# Mus musculus Cnbd2 Cyclic nucleotide-binding domain-containing protein 2

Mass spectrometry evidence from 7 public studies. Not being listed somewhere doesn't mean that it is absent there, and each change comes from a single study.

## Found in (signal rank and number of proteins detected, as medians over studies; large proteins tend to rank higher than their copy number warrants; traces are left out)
• sperm; #3100 of 4700 (2 studies, 2700 to 3400)
• embryonic fibroblasts; #3800 of 6400 (1 study)
• testis; #4100 of 5900 (3 studies, 3500 to 4100)
• round spermatids; #4600 of 7000 (1 study)

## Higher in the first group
• sorted male germ cells from mouse testis | round spermatids vs late diplotene spermatocytes | quantified only in Round spermatids (n=3)

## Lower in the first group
• testes of adult mice | Mov10l1 conditional knockout vs littermate control | 1.6x (n=5)